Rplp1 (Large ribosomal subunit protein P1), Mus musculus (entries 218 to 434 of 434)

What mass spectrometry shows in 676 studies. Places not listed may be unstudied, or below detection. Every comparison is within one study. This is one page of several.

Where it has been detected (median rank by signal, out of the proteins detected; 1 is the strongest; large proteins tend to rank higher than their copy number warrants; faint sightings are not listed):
* germinal vesicle oocytes; no. 890 of 1600 (1 study)
* cultured microglia; no. 1900 of 7000 (1 study)
* lacrimal gland; no. 880 of 1500 (1 study)
* heart infarct border zone; no. 1200 of 2900 (1 study)
* reticulocytes; no. 1100 of 2000 (1 study)
* B16-F10 cells; no. 2100 of 7400 (1 study)
* bone marrow-derived dendritic cells; no. 1300 of 2900 (2 studies, 700 to 1900)
* cardiac endothelial cells; no. 1100 of 2100 (1 study)
* MII oocytes; no. 1500 of 3800 (2 studies, 860 to 2200)
* cortical projection neurons; no. 980 of 1400 (1 study)
* cerebral cortex; no. 1700 of 4300 (11 studies, middle half 1100 to 2200)
* E0771 cells; no. 2100 of 6000 (1 study)
* lung tumor; no. 1900 of 5000 (2 studies, 1600 to 2200)
* mesangial cells; no. 1600 of 3500 (1 study)
* 4-cell embryo; no. 1600 of 3600 (2 studies, 1200 to 2100)
* ventral tegmental area; no. 1600 of 3200 (1 study)
* alveolar macrophages; no. 1800 of 4000 (1 study)
* colon epithelium (Mus musculus with Citrobacter rodentium); no. 2400 of 6300 (1 study)
* prefrontal cortex; no. 2300 of 5500 (2 studies, 1700 to 2900)
* naive CD8+ T cells; no. 2100 of 4300 (1 study)
* B cells; no. 2700 of 6800 (2 studies, 2200 to 3200)
* corpus callosum; no. 2400 of 5100 (2 studies, 2000 to 2800)
* thalamus; no. 2400 of 5200 (2 studies, 540 to 4300)
* mammary xenograft tumor (Homo sapiens with Mus musculus); no. 3100 of 8100 (1 study)
* gastric epithelial cells; no. 2300 of 4400 (1 study)
* B16 cells; no. 2600 of 5600 (1 study)
* lymph node T cells; no. 3000 of 7000 (1 study)
* thoracic aorta; no. 3400 of 7900 (1 study)
* cancer-associated fibroblasts; no. 2900 of 5500 (1 study)
* blood basophils; no. 2400 of 3700 (1 study)
* LLC cells; no. 2900 of 5500 (1 study)
* spinal cord neural stem cells; no. 2900 of 5400 (1 study)
* diaphragm; no. 3300 of 6100 (1 study)
* spleen B cells; no. 3100 of 5300 (1 study)
* liver sinusoidal endothelial cells; no. 4200 of 6500 (1 study)
* ML-1 cells; no. 4800 of 7000 (1 study)
* kidney glomerulus; no. 6000 of 8800 (1 study)

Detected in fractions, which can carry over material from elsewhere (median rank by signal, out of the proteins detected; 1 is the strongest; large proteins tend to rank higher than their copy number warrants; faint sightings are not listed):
* cortical neuron soma, soma; no. 5 of 5800 (1 study)
* neocortex, polysomes; no. 13 of 2000 (1 study)
* neocortex, 80S ribosomes; no. 20 of 2200 (1 study)
* dental epithelium, nucleus; no. 38 of 2000 (1 study)
* GT1-7 cells, mitochondria; no. 52 of 3400 (1 study)
* GT1-7 cells, light organelle pellet; no. 59 of 3500 (1 study)
* embryonic stem cells, cytosol; no. 76 of 3300 (1 study)
* embryonic stem cells, nucleus; no. 96 of 4200 (3 studies, 74 to 220)
* iKras PDAC cells, OOPS organic phase; no. 88 of 2600 (1 study)
* Neuro-2a cells, soluble fraction; no. 69 of 1300 (1 study)
* bone marrow, cytoplasm; no. 180 of 7300 (1 study)
* inferior colliculus, synaptosome-enriched P2 fraction; no. 160 of 4700 (1 study)
* dental epithelium, cytoplasm; no. 67 of 790 (1 study)
* embryonic stem cells, mitotic chromosomes; no. 180 of 3100 (1 study)
* splenic dendritic cells, intracellular compartment; no. 140 of 1500 (1 study)
* forebrain, ribosome-enriched fraction; no. 80 of 400 (1 study)
* liver, membranes; no. 250 of 3500 (1 study)
* cancer-associated fibroblasts, culture medium; no. 250 of 3400 (1 study)
* embryonic fibroblasts, culture medium; no. 140 of 1000 (1 study)
* pancreas, peptide fraction (molecular weight cut-off filtrate); no. 100 of 510 (1 study)
* hepatic stellate cells, membranes; no. 280 of 3900 (1 study)
* B16-F10 cells, protein aggregates; no. 170 of 1400 (1 study)
* cortical neurons, membranes; no. 210 of 1900 (1 study)
* Neuro-2a cells, insoluble fraction; no. 130 of 800 (1 study)
* liver, extracellular vesicles; no. 180 of 1400 (1 study)
* cerebral cortex, cytosol; no. 440 of 8200 (1 study)
* hepatic stellate cells, cytosol; no. 300 of 3100 (1 study)
* gonadal white adipocytes, culture medium; no. 460 of 6900 (1 study)
* 9091 pancreatic cancer cells, culture medium; no. 290 of 2700 (1 study)
* hippocampus, soluble fraction; no. 220 of 1500 (1 study)
* brain, nucleus; no. 310 of 3100 (1 study)
* skeletal muscle, soluble fraction; no. 320 of 3100 (1 study)
* MC38 cells, culture medium; no. 240 of 1800 (1 study)
* pachytene/diplotene/diakinesis spermatocytes, chromatin; no. 270 of 2000 (1 study)
* Matrigel, extracellular matrix; no. 130 of 460 (1 study)
* frontal cortex, synaptosomes; no. 330 of 3000 (1 study)
* cortical neuron neurites, neurites; no. 450 of 4500 (1 study)
* heart, mitochondria; no. 250 of 1300 (4 studies, 140 to 370)
* bone marrow, membranes; no. 640 of 8500 (1 study)
* hippocampus, cytosol; no. 620 of 7800 (1 study)
* J774 macrophages, light membranes; no. 490 of 3100 (1 study)
* liver, nucleus; no. 510 of 2800 (1 study)
* liver, mitochondria; no. 490 of 2400 (3 studies, 290 to 600)
* pancreatic cancer cells, culture medium; no. 540 of 2800 (1 study)
* brain, pericentric heterochromatin; no. 550 of 2800 (1 study)
* macrophages, ribosomes; no. 390 of 1400 (1 study)
* astrocytes, culture medium; no. 600 of 3400 (1 study)
* small intestinal epithelial cells, cytosol; no. 740 of 4900 (1 study)
* 8661 pancreatic cancer cells, culture medium; no. 540 of 2600 (1 study)
* hippocampus, synaptosomes; no. 890 of 6600 (2 studies, 700 to 1100)
* MH-S cells, extracellular vesicles; no. 770 of 4300 (1 study)
* iKras PDAC cells, RNA-bound proteins (OOPS interface); no. 550 of 2200 (1 study)
* cerebral cortex, synaptosomes; no. 1100 of 8100 (1 study)
* E0771 LM2 cells, plasma membrane; no. 700 of 3300 (1 study)
* embryonic stem cells, nuclear extract; no. 720 of 3200 (2 studies, 560 to 890)
* heart, membranes; no. 830 of 3800 (2 studies, 220 to 1400)
* embryonic fibroblasts, membranes; no. 870 of 3700 (1 study)
* brain, synaptic vesicles; no. 800 of 3100 (1 study)
* primary hepatocytes, culture medium; no. 780 of 2900 (1 study)
* small intestinal epithelial cells, membranes; no. 1300 of 6400 (1 study)
* brain microvessels, microvascular fragments; no. 1700 of 9100 (1 study)
* pluripotent stem cells, chromatin; no. 1400 of 5600 (1 study)

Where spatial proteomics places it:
* cytosol; RAW264.7 cells
* 60s ribosomal subunit; E14TG2a cells
* 60S ribosome; E14TG2a cells
* nucleus; RAW264.7 cells

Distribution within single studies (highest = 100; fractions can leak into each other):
* blastocyst 100, 8-cell embryo 31, morula 24, late 1-cell embryo 19, down to late 2-cell embryo 12
* brain nucleus 100, liver nucleus 62, brain pericentric heterochromatin 25, liver pericentric heterochromatin 12
* BV-2 cells 100, cultured microglia 13, microglia 5
* dorsal root ganglion 100, paw skin 93, sciatic nerve 30, dorsal spinal cord 26
* fractions of 4T1 cells: 2800 g pellet 100, large extracellular vesicles 67, small extracellular vesicles 24, motile vesicles 12

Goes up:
* angiotensin II infusion vs saline, in aorta segments of adult male Apoe-/- mice: 1.7× (n=48)
* angiotensin II infusion vs saline, in aorta segments of adult male Ldlr-/- mice: 1.9× (n=48)
* activated vs naive, in primary B cells from mouse lymph nodes: 16× (n=3)
* LPS and IL-4 (24 h) vs naive, in CD19+ B cells sorted from lymph nodes of adult C57BL/6 mice: 1.7× (n=3)
* anti-CD40 (40 h) vs naive, in B cells purified from lymph nodes of adult C57BL/6 mice: 3.2× (n=3)
* anti-CD40 + IL-4 (40 h) vs naive, in B cells purified from lymph nodes of adult C57BL/6 mice: 3.8× (n=3)
* anti-IgM (40 h) vs naive, in B cells purified from lymph nodes of adult C57BL/6 mice: 4.1× (n=3)
* anti-IgM + anti-CD40 (40 h) vs naive, in B cells purified from lymph nodes of adult C57BL/6 mice: 5.5× (n=3); this study has 2 more such comparisons
* blastocyst vs full-grown oocyte, in blastocysts from C57BL/6J female x PWK/PhJ male mice, cultured in vitro from 8-cell embryos vs full-grown oocytes of C57BL/6J female mice: 4.5× (n=2)
* Candida albicans infection (5 days) vs PBS injection, in flow-sorted bone marrow neutrophils of adult mice: quantified only in C. albicans infected (n=3)
* leukemia with heterozygous mutant IL7R vs control pro/pre-B cells, in sorted CD45-intermediate B220-intermediate IgM-negative pro- and pre-B cell precursors from bone marrow of mice: 2.5× (n=3)
* leukemia with homozygous mutant IL7R vs control pro/pre-B cells, in sorted CD45-intermediate B220-intermediate IgM-negative pro- and pre-B cell precursors from bone marrow of mice: 2.3× (n=3)
* cold (6 °C) for 7 days vs thermoneutrality (30 °C), in crude mitochondrial fraction from brown adipose tissue of adult mice: quantified only in cold 7 d (n=3)
* CD3/CD28 stimulation for 48 h vs not stimulated, Foxk1 knockout, in CD8+ T cells from wild-type mice: 1.5× (n=4)
* neonatal vs normal-hearing adult, in cochleae of male BALB/c mice vs cochleae of adult male BALB/c mice: 4.3× (n=3)
* lysolecithin lesion at 7 dpi vs no injection, in corpus callosum of mice: 2.9× (n=4)
* lysolecithin lesion at 14 dpi vs no injection, in corpus callosum of mice: 2× (n=5)
* RDEB vs wild type, 10 weeks old, in forepaws of mice: 2.7× (n=3)
* medium from Atg7 knockout adipocytes vs medium from wild type adipocytes, both on high-fat diet, in medium conditioned for 24 h by gonadal white adipose tissue adipocytes from high-fat-diet-fed mice: 1.8× (n=4)
* Ssbp1 knockout vs control, in ultrapure mitochondria isolated from hearts of 17-week-old mice: 1.4× (n=5)
* heterozygous Chchd10 mutant knock-in vs wild type, in heart tissue of mice: 1.5× (n=4)
* AAV wild-type Rbm20 vs PBS, in wild-type mice, in hearts of mice: 1.4× (n=4)
* Pam3CSK4 (100 ng/mL, 6 h) vs untreated, in immortalized bone-marrow-derived macrophages from mice: 3.8× (n=3)
* extracellular Kdo2-lipid A (1 ng/mL, 24 h) vs untreated, in immortalized bone-marrow-derived macrophages from mice: 1.8× (n=3)
* transfected Kdo2-lipid A (1 ng/mL, 24 h) vs untreated, in immortalized bone-marrow-derived macrophages from mice: 2.6× (n=3)
* Pam3CSK4 priming then transfected Kdo2-lipid A vs untreated, in immortalized bone-marrow-derived macrophages from mice: 4× (n=3)
* Pam3CSK4 priming then transfected lipid IVa vs untreated, in immortalized bone-marrow-derived macrophages from mice: 3.5× (n=3)
* LPS (24 h) vs untreated, in immortalized mouse macrophages (wild type): 1.6× (n=3)
* LPS (6 h) vs untreated, in MARCKS knockout cells, in immortalized mouse macrophages with CRISPR MARCKS knockout: 2.2× (n=3)
* LPS (24 h) vs untreated, in MARCKS knockout cells, in immortalized mouse macrophages with CRISPR MARCKS knockout: 1.6× (n=3)
* wild-type Citrobacter rodentium infection vs uninfected, in intestinal epithelial cells isolated from the colon of mice: 1.6× (n=2)
* polypharmacy vs control, young females, in left ventricle of young adult female C57BL/6JArc mice: 4.8× (n=5)
* DEN-induced tumor vs nontumor tissue of DEN-treated mice, in mitochondria isolated from liver of adult C3H/HeJ mice: 1.6× (n=9)
* SEKI melanoma xenograft cachexia vs tumour-free controls, females, in liver of BALB/c nude mice: 1.4× (n=2)
* NPLC0393 vs no NPLC0393, both with CCl4, in liver of male C57BL/6 mice: 3.7× (n=3)
* HCC recurrence vs no recurrence, in distant normal liver tissue of mice with hepatocellular carcinoma: 2.6× (n=7)
* bleomycin vs saline, in Vcan heterozygous mice, in lung tissue of mice: 2.2× (n=3)
* IgE and IL-4 vs untreated, in cultured primary mouse mast cells: 1.7× (n=4)
* 4-hydroxytamoxifen-induced Wnk1 deletion vs ethanol, in Wnk1 fl/- MLL-AF9 mouse leukaemia cells grown in culture: 1.4× (n=4)
* WNK1 inhibitor Compound 12 (3 h) vs DMSO, in Wnk1 fl/- MLL-AF9 mouse leukaemia cells grown in culture: 1.7× (n=4)
* 24 h activation with anti-CD3/CD28 vs resting, young mice, in naive CD4+ T cells purified from spleens of mice: 2× (n=3)
* valinomycin vs vehicle, in mouse NIH-3T3 fibroblasts: 1.8× (n=3)
* DMXAA (4 h) vs DMSO, in serum-free conditioned medium of mouse RAW264.7 macrophage cells: 2.1× (n=3)
* IFN-γ activation vs resting, in phagosomes isolated from RAW264.7 mouse macrophages: 10× (n=3)
* Mycobacterium abscessus infection vs uninfected, in microvesicles isolated from culture medium of mouse RAW 264.7 macrophages: 4.9× (n=3)
* rd10 retinal degeneration vs wild type, in retinas of young adult C57BL/6J mice raised in the dark until P28 then in cyclic light: 1.6× (n=6)
* Pkp2 conditional knockout vs control, in right ventricle of mice: 1.5× (n=5)
* homozygous R349P desmin knock-in vs wild type, type IIa fibers, in laser-microdissected type IIa fibers of soleus and tibialis anterior muscle from mice: 2.8× (n=3)
* imiquimod with vehicle gel vs vehicle gel only, in back skin of adult mice: 1.8× (n=6)
* smooth muscle-specific LRP1 knockout vs wild type, in superior mesenteric artery of 14-week-old mice: 2.8× (n=4)
* corneal abrasion (18 h) vs basal, in Pax6+/+ mice, in tears of adult female mice: 1.8× (n=5)

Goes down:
* rapamycin vs no rapamycin, both with anti-IgM + anti-CD40 + IL-4, in primary B cells from mouse lymph nodes, activated in culture: 2.7× (n=3)
* 4 weeks vs 1 week of age, in brain of C57BL/6J mice: 1.8× (n=9)
* 3 months vs 1 month old, wild type, in crude synaptic vesicle fraction from brains of mice: 1.8× (n=3)
* 12 weeks high-fat diet vs chow diet, in wild type, in brown adipose tissue of mice: 1.4× (n=4)
* wild-type C. rodentium-attached cells (6 dpi) vs uninfected, in EpCAM+ colonic epithelial cells sorted from distal colon of C57BL/6 mice: 1.5× (n=3)
* CRM12 C. rodentium-attached cells (6 dpi) vs uninfected, in EpCAM+ colonic epithelial cells sorted from distal colon of C57BL/6 mice: 1.9× (n=3)
* C. rodentium-attached vs non-attached cells, wild-type infection at 6 dpi, in EpCAM+ colonic epithelial cells sorted from distal colon of C57BL/6 mice: 1.8× (n=3)
* C. rodentium-attached vs non-attached cells, CRM12 infection at 6 dpi, in EpCAM+ colonic epithelial cells sorted from distal colon of C57BL/6 mice: 2.5× (n=3)
* Beng50 vs untreated, wild-type cells, in cultured mouse cells with wild-type ZNG1: 1.7× (n=4)
* ZNG1 mutant vs wild type, both with Beng50, in cultured mouse cells with mutant ZNG1 vs cultured mouse cells with wild-type ZNG1: 2.8× (n=4)
* epiblast-like cells (48 h differentiation) vs naive embryonic stem cells, both wild type, in epiblast-like cells differentiated for 48 h from mouse J1 embryonic stem cells vs naive mouse J1 embryonic stem cells cultured in 2i/LIF: 3.8× (n=3)
* day 4 neutrophils vs day 0 progenitors, control cells, in neutrophils differentiated from mouse Hoxb8 cells for 4 days vs mouse Hoxb8 cell-derived progenitors, before differentiation: 2.3× (n=3)
* postnatal day 30 vs postnatal day 1, wild type, in whole lenses of postnatal day 30 C57BL/6J mice vs whole lenses of postnatal day 1 C57BL/6J mice: 1.7× (n=3)
* IgE and IL-33 vs untreated, in cultured primary mouse mast cells: 1.9× (n=4)
* osmotic stress (sucrose 450 mosm/L, 24 h) vs control medium, both mock transfected, in mouse embryonic fibroblast (MEF) cells: 1.6× (n=5)
* monocytic MDSC vs TAM, in purified monocytic myeloid-derived suppressor cells differentiated ex vivo from bone marrow of C57BL/6 mice vs ex vivo differentiated bone marrow-derived myeloid cells of C57BL/6 mice cultured in B16F0-MCSF conditioned medium: 1.7× (n=3)
* E17 vs E15.5, in polysome fraction from neocortex of CD-1 mice: 2× (n=3)
* cerulein-induced acute pancreatitis vs sham, in pancreas of mice: 1.5× (n=6)
* 24 h 2D culture of primary hepatocytes vs whole liver, in primary hepatocytes isolated from liver of adult male C57BL/6NTac mice and 2D-cultured vs liver of adult male C57BL/6NTac mice: 3× (n=8)
* round spermatids vs late diplotene spermatocytes, in sorted male germ cells from mouse testis: 2.1× (n=3)
* zileuton vs vehicle gel, both with imiquimod, in back skin of adult mice: 2× (n=6)
* early diplotene vs late pachytene spermatocytes, in sorted male germ cells from mouse testis: 2.2× (n=3)

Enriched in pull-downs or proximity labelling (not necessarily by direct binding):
* GFP-Eps8 pull-down vs GFP alone, both treated with 50 µM CK-666 for 1 h, in anti-GFP pull-downs from mouse CAD cells: quantified only in Eps8 CK-666 (n=5)
* IRSp53-GFP pull-down vs GFP alone, both untreated, in anti-GFP pull-downs from mouse CAD cells: 6.7× (n=5)
* FUS pull-down vs control pull-down, in affinity pull-downs from cultured mouse cells: 6.5× (n=4)
* TBK1 pull-down vs GFP alone, in affinity pull-downs from cultured mouse cells: 18× (n=8)
* TUBA4A pull-down vs GFP alone, in affinity pull-downs from cultured mouse cells: 44× (n=8)
* 10 µM sterculic acid vs vehicle, no LPS, in streptavidin pull-downs of biotin-tetrazine clicked proteins from mouse DC2.4 dendritic cells: 3× (n=3)
* 10 µM sterculic acid vs vehicle, both after 100 ng/mL LPS for 24 h, in streptavidin pull-downs of biotin-tetrazine clicked proteins from mouse DC2.4 dendritic cells: 2.6× (n=3)
* emGFP-RBM15 pull-down (doxycycline-induced) vs uninduced control pull-down, in anti-GFP pull-downs from nuclear extracts of mouse embryonic stem cells carrying inducible emGFP-RBM15: 3.6× (n=2)
* TET1 pull-down from wild-type cells vs Tet1 knockout cells, in anti-TET1 ChIP-MS pull-downs from mouse embryonic stem cells grown in serum plus LIF: quantified only in wild type (n=3)
* ADNP-FKBP-3xFLAG-Avi pull-down vs untagged parental control, in streptavidin pull-downs from mouse embryonic stem cells: 2.1× (n=3)
* EGFP-Fis1 pull-down vs EGFP-OMP25 pull-down, in anti-GFP pull-downs from mouse fibroblasts expressing EGFP-tagged bait: 2.4× (n=3)
* cilia-targeted BioID2 vs BioID2 alone, both wild type, in streptavidin pull-downs from biotin-labelled mouse IMCD3 cells: 2.1× (n=6, technical repeats)
* altSFPQ pull-down vs empty vector, in co-immunoprecipitations from mouse N2A cells expressing HA-tagged human SFPQ variants or empty vector: 2.1× (n=4)
* FLAG-Trnp1 pull-down vs untagged Trnp1 control, in anti-FLAG pull-downs from nuclear extracts of mouse P19 cells expressing Trnp1: 4.3× (n=3)
* 5' triphosphate ssRNA vs 5' hydroxyl ssRNA, in nucleic acid affinity pull-downs from lysates of mouse RAW 264.7 macrophages: 3.7× (n=4)
* KLF5 antibody pull-down vs IgG control, in anti-KLF5 and control IgG immunoprecipitations from mouse trophoblast stem cells: 5.6× (n=3)

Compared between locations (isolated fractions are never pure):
* MoVes vs large EVs, in extracellular vesicles from mouse 4T1 breast cancer cells: 5.8× lower (n=3)
* isolated brain endothelial cells vs full brain tissue, in Mus musculus: 4.3× higher (n=4)
* dorsal spinal cord vs dorsal root ganglia, in Mus musculus: 3.8× lower (n=6)
* hippocampus vs cerebral cortex, in Mus musculus: 1.8× lower (n=16)
* liver vs kidney, in Mus musculus: 1.8× higher (n=4)
* lung vs liver, in Mus musculus membranes: 3.8× lower (n=3)
* pDC vs cDC2, in Mus musculus: 7.5× higher (n=4)
* preCFU-E vs preMegE, both wild type, in Mus musculus: 1.5× higher (n=3)
* outer nuclear layer vs photoreceptor segments, in control mice, in Mus musculus: 2.2× lower (n=6)
* TIS vs parental cell lysate, in Mus musculus T-cell blasts: 37× lower (n=3)
* exosomes vs parental cell lysate, in Mus musculus T-cell blasts: 65× lower (n=3)
* TIS vs parental cell lysate, in Mus musculus T-cell blasts: 120× lower (n=3)
* exosomes vs parental cell lysate, in Mus musculus T-cell blasts: 3.8× lower (n=3)

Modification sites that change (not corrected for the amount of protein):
* S101 phosphorylation (P47955): HBSS starvation (1 h) vs fed DMEM, in ULK1-re-expressing cells, in ULK1/ULK2 double knockout mouse embryonic fibroblasts: 1.5× higher (n=5)
* S101 phosphorylation (P47955): etoposide (0.5 µM, 4 h) vs untreated, in mouse embryonic stem cells grown in SILAC medium: 1.5× lower (n=2)
* S104 phosphorylation (P47955): ruxolitinib and EPO vs EPO alone, wild-type JAK2, in mouse Ba/F3 pro-B cells expressing JAK2: 2.4× lower (n=4)
* S104 phosphorylation (P47955): Ybx1 shRNA knockdown vs non-targeting shRNA, in mouse Ba/F3 pro-B cells expressing JAK2 V617F: 1.6× higher (n=4)
* S104 phosphorylation (P47955): etoposide (0.5 µM, 4 h) vs untreated, in mouse embryonic stem cells grown in SILAC medium: 1.9× higher (n=2)
* S104 phosphorylation (P47955): pilocarpine-induced status epilepticus vs mock treatment, both 24 h after, diazepam given to both, in hippocampus of adult male C57BL/6N mice: 1.3× higher (n=4)
* S104 phosphorylation (P47955): day 3 vs day 1 after plating, Erk1 R84H, in mouse NIH3T3 cell clones stably expressing human Erk1: 5.9× higher (n=3)